# Proteins of Brugia malayi microfilariae (1 to 199 of 1194)

Microfilariae are the immature larvae released by female Brugia malayi; they make their way to the bloodstream, where mosquitoes take them up. Whole microfilariae were lysed and digested with trypsin without glycopeptide enrichment. The parasite carries the endosymbiont Wolbachia, whose proteome was searched alongside that of the worm.

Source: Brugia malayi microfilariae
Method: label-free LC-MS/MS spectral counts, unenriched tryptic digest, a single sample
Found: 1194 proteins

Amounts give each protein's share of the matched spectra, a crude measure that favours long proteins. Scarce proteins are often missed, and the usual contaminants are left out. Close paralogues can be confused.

rank,gene,name,share (ppm)
1,Bma-cht-1.3,Chitin-binding type-2 domain-containing protein,15000
2,Bm3307,"Myosin heavy chain B (MHC B), putative",12000
3,bma-unc-54.2,BMA-UNC-54,11000
4,Bma-spc-1,BMA-SPC-1,11000
5,bma-hsp-1,BMA-HSP-1,9000
6,bma-hsp-60,Heat shock protein 60,8600
7,Bma-unc-15,Paramyosin,8300
8,Bm4113,Histone H4,8300
9,A0A1I9G2K0,Spectrin beta chain,8100
10,bma-hsp-90,Heat shock protein 90,8000
11,bma-atp-2,ATP synthase subunit beta,5900
12,Bma-lec-2,Galectin,5500
13,Bma-enol-1.2,Enolase,5300
14,bma-hsp-110,BMA-HSP-110,5300
15,bma-srp-2.5,"Bm1988, isoform b",5200
16,Bma-dig-1,Uncharacterized protein,5200
17,Bm9237,"Actin 1, putative",5100
18,Bm4801,Fibronectin type III domain containing protein,5100
19,Bma-myo-3,BMA-MYO-3,4900
20,bma-enpl-1,"BMA-ENPL-1, isoform b",4900
21,Bm5195,Elongation factor 1-alpha,4800
22,Bm4259,"14-3-3-like protein 2, putative",4800
23,Bm13661,Endoplasmic reticulum chaperone BIP,4700
24,bma-aldo-1,Fructose-bisphosphate aldolase,4700
25,pdi,Protein disulfide-isomerase,4600
26,Bm5699,Glyceraldehyde-3-phosphate dehydrogenase,4600
27,Bm1994,vesicle-fusing ATPase,4200
28,bma-pygl-1,"Alpha-1,4 glucan phosphorylase",4100
29,bma-pgk-1,Phosphoglycerate kinase,4000
30,bma-ben-1,Tubulin beta chain,4000
31,Bma-pck-1,Phosphoenolpyruvate carboxykinase,3800
32,Bma-cpl-7,BMA-CPL-7,3800
33,17DIII,Bm10631,3800
34,ipgm-1,"2,3-bisphosphoglycerate-independent phosphoglycerate mutase",3700
35,bma-tln-1,"BMA-TLN-1, isoform a",3700
36,bma-eef-2,BMA-EEF-2,3600
37,Bm1_55850,Peptidyl-prolyl cis-trans isomerase,3600
38,bma-chc-1,Clathrin heavy chain,3600
39,Bma-unc-44,"BMA-UNC-44, isoform h",3600
40,Bm2874,Histone H2B,3500
41,Bm5459,ADP/ATP translocase,3500
42,bma-eat-6,Sodium/potassium-transporting ATPase subunit alpha,3500
43,bma-tkt-1,Transketolase,3500
44,Bma-nars-1.6,"Asparagine--tRNA ligase, cytoplasmic",3400
45,bma-scl-11.3,"Bm4233, isoform a",3400
46,Bma-ifb-1,"BMA-IFB-1, isoform c",3300
47,Bm2877,Histone H2A,3300
48,bma-adsl-1,Adenylosuccinate lyase,3300
49,Bma-lmn-1,"BMA-LMN-1, isoform c",3300
50,Bm2748,Tubulin alpha chain,3300
51,Bma-cct-5,T-complex protein 1 subunit epsilon,3200
52,bma-tpi-1,Triosephosphate isomerase,3200
53,Bma-deb-1,Vinculin,3200
54,Bma-alh-6,Multifunctional fusion protein,3100
55,Bma-snrp-200,U5 small nuclear ribonucleoprotein 200 kDa helicase,3100
56,Bm13837,ATP synthase subunit alpha,3100
57,bma-mdh-2,Malate dehydrogenase,3100
58,bma-pyp-1,inorganic diphosphatase,3100
59,Bm1_22985,T-complex protein 1 subunit eta,3000
60,bma-prp-8,BMA-PRP-8,3000
61,bma-sca-1,Calcium-transporting ATPase,2900
62,bma-crt-1,Calreticulin,2900
63,bma-cts-1,Citrate synthase,2800
64,bma-dim-1,BMA-DIM-1,2700
65,Bm5505,Gamma-glutamyltranspeptidase family protein,2700
66,bma-hel-1,RNA helicase,2700
67,Bm12386,Uncharacterized protein,2600
68,bma-cct-3,T-complex protein 1 subunit gamma,2600
69,Bma-lap-2,Cytosol aminopeptidase domain-containing protein,2600
70,bma-pam-1,Aminopeptidase,2600
71,Bma-hsp-6,"Bm13662, isoform b",2600
72,Bma-ldh-1,L-lactate dehydrogenase,2500
73,bma-aco-2.5,"Aconitate hydratase, mitochondrial",2500
74,bma-lam-2,"BMA-LAM-2, isoform d",2500
75,Bm6990,Bm6990,2500
76,Bm8494,"UNC-52/Perlecan, putative",2500
77,Bm1804,D-lactate dehydratase,2400
78,bma-gdh-1.1,glutamate dehydrogenase,2400
79,bma-pdi-6,Protein disulfide-isomerase A6 homolog,2400
80,Bm8701,Bm8701,2400
81,Bm11366,"Nuclear anchorage defective protein ANC-1, putative",2300
82,Bma-fkb-6,peptidylprolyl isomerase,2300
83,bma-vha-13,H(+)-transporting two-sector ATPase,2300
84,bma-atgp-1.3,alpha-glucosidase,2300
85,bma-cct-8,T-complex protein 1 subunit theta,2200
86,Bm13970,Glycerol-3-phosphate dehydrogenase,2200
87,Bma-mup-4,EGF-like domain containing protein,2200
88,Bma-uba-1,E1 ubiquitin-activating enzyme,2200
89,Bma-arf-1.2,ADP-ribosylation factor,2200
90,bma-unc-22,non-specific serine/threonine protein kinase,2200
91,Bma-lam-1,"Laminin related. see also lmb- protein 1, putative",2200
92,Bma-hrp-2,"BMA-HRP-2, isoform a",2200
93,Bma-rsp-3.3,RRM domain-containing protein,2100
94,bma-eftu-2,BMA-EFTU-2,2100
95,Bma-mlc-3,BMA-MLC-3,2100
96,Bma-pdi-3,Protein disulfide-isomerase,2100
97,Bm5019,DNA topoisomerase 2,2000
98,Bma-dlg-1,BMA-DLG-1,2000
99,Bma-cct-4,T-complex protein 1 subunit delta,2000
100,CPL-6,Cathepsin L-like cysteine proteinase,2000
101,bma-cct-2,T-complex protein 1 subunit beta,2000
102,Bm8240,Bm8240,2000
103,Bma-lfi-1.2,Major antigen,2000
104,bma-rpl-4,"60S ribosomal protein L4, putative",2000
105,Bma-inx-13,Innexin,2000
106,bma-mec-12,Tubulin alpha chain,2000
107,Bm10339,Bm10339,1900
108,Bm4303,"Trypsin inhibitor, putative",1900
109,Bma-acs-19,Acetyl-coenzyme A synthetase,1900
110,bma-cct-6,"BMA-CCT-6, isoform a",1800
111,Bma-nol-56,Nucleolar protein 56,1800
112,Bm6202,Reticulon-like protein,1800
113,Bm8362,"Bm4654, isoform b",1800
114,Bma-pyk-1,Pyruvate kinase,1800
115,Bm5992,Hypoxia up-regulated protein 1,1800
116,bma-gpi-1,Glucose-6-phosphate isomerase,1700
117,bma-gdh-1.2,Glutamate dehydrogenase,1700
118,Bm1_40180,"Bm2632, isoform a",1700
119,Bma-spr-2,BMA-SPR-2,1700
120,Bm6398,"Bm6398, isoform c",1700
121,Bm3199,Ammonium Transporter Family protein,1700
122,bma-lam-3,BMA-LAM-3,1700
123,Bma-prdx-2,thioredoxin-dependent peroxiredoxin,1700
124,bma-rab-1,BMA-RAB-1,1700
125,bma-ucr-1,BMA-UCR-1,1700
126,bma-gsp-1,Serine/threonine-protein phosphatase,1600
127,Bm1_41005,"Bm3952, isoform b",1600
128,Bm5950,"Bm5950, isoform a",1600
129,Bm1716,S-methyl-5'-thioadenosine phosphorylase,1600
130,Bm7628,Bm7628,1600
131,bma-tnt-2.1,"Bm4284, isoform b",1600
132,bma-spp-10,BMA-SPP-10,1600
133,bma-aagr-4,BMA-AAGR-4,1600
134,Bm2092,Immunoglobulin I-set domain containing protein,1600
135,bma-paa-1,Protein phosphatase PP2A regulatory subunit A,1600
136,A0A1I9G0N7,hexokinase,1600
137,bma-ssb-1,"Bm2762, isoform a",1500
138,Bm3368,"Bm3368, isoform a",1500
139,bma-fln-2,"BMA-FLN-2, isoform a",1500
140,Bma-pkg-1,cGMP-dependent protein kinase egl-4,1500
141,bma-gpb-1,Guanine nucleotide-binding protein subunit beta-1,1500
142,Bm13697,RNA helicase,1500
143,Bma-tufm-1,"Elongation factor Tu, mitochondrial",1500
144,bma-ogdh-1,"2-oxoglutarate dehydrogenase, mitochondrial",1500
145,Bm1665,Bm1665,1500
146,bma-sip-1.3,Bm3210,1500
147,bma-pfk-1.1.1,ATP-dependent 6-phosphofructokinase,1500
148,Bm9249,Bm9249,1500
149,A0A4E9FMT1,Adenosylhomocysteinase,1500
150,Bm4659,Ubiquitin carboxyl-terminal hydrolase 7,1500
151,Bm-CPL-2,Cathepsin L-like cysteine proteinase,1500
152,Bm5853,Bm5853,1500
153,Bm8921,Bm8921,1500
154,Bm14036,Eukaryotic translation initiation factor 5A,1500
155,bma-rpl-7,Large ribosomal subunit protein uL30,1400
156,bma-spg-7,"BMA-SPG-7, isoform d",1400
157,bma-noah-2,BMA-NOAH-2,1400
158,Bm5434,Bm5434,1400
159,bma-ncs-2,"BMA-NCS-2, isoform a",1400
160,Bm6013,Glycerol-3-phosphate dehydrogenase,1400
161,bma-sqd-1,BMA-SQD-1,1400
162,bma-ahsa-1,Bm1892,1400
163,Bma-sftb-1,"Bm5671, isoform c",1400
164,bma-cnx-1,"BMA-CNX-1, isoform a",1400
165,bma-ltah-1.2,Bm13802,1400
166,Bma-lonp-1,"Lon protease homolog, mitochondrial",1400
167,Bma-prdx-6,1-Cys peroxiredoxin,1400
168,Bma-acs-4.1,long-chain-fatty-acid--CoA ligase,1400
169,bma-suca-1,Succinate--CoA ligase,1400
170,Bma-pptr-1,Serine/threonine protein phosphatase 2A regulatory subunit,1400
171,Bm8924,Bm8924,1300
172,Bma-sax-7,"BMA-SAX-7, isoform i",1300
173,bma-exc-15,Bm9132,1300
174,Bma-nap-1,BMA-NAP-1,1300
175,Bm1_50695,Adenylosuccinate synthetase,1300
176,bma-umps-1,Uridine 5'-monophosphate synthase,1300
177,Bm13746,"phosphoglucomutase (alpha-D-glucose-1,6-bisphosphate-dependent)",1300
178,Bma-erm-1,Moesin/ezrin/radixin homolog 1,1300
179,bma-sti-1,Stress-induced-phosphoprotein 1,1300
180,Bma-unc-87,"BMA-UNC-87, isoform b",1300
181,Bm2001,Bm2001,1300
182,Bm4166,arginine kinase,1300
183,Bm13762,"Phosphate carrier protein, mitochondrial",1300
184,Bma-ribo-1,Dolichyl-diphosphooligosaccharide--protein glycosyltransferase subunit 1,1300
185,bma-lec-1,Galectin,1300
186,bma-rho-1.2,Bm9534,1300
187,Bma-vha-12,Vacuolar proton pump subunit B,1300
188,Bma-unc-116,Kinesin-like protein,1200
189,Bma-pdha-1.2,Pyruvate dehydrogenase E1 component subunit alpha,1200
190,bma-tald-1,Transaldolase,1200
191,Bm14250,Annexin,1200
192,Bm13793,Bm13793,1200
193,Bma-immt-1,MICOS complex subunit MIC60,1200
194,bma-rps-0,Small ribosomal subunit protein uS2,1200
195,Bma-cct-1,T-complex protein 1 subunit alpha,1200
196,A0A1I9G0Q5,"Bm2159, isoform f",1200
197,Bm13860,ATP synthase subunit gamma,1200
198,bma-ostd-1,Dolichyl-diphosphooligosaccharide--protein glycosyltransferase subunit 2,1200
199,bma-ddx-17.2,RNA helicase,1200

A chitin-binding domain protein is the most abundant entry. This fits the chitin-containing sheath and eggshell remnants that surround Brugia microfilariae. Histones H4, H2B and H2A are among the higher-ranked entries, consistent with small, cell-dense larvae. Values are each protein's share of all spectra in the sample, not absolute amounts. They come from one pooled sample of many larvae, analysed in three technical repeats that were combined.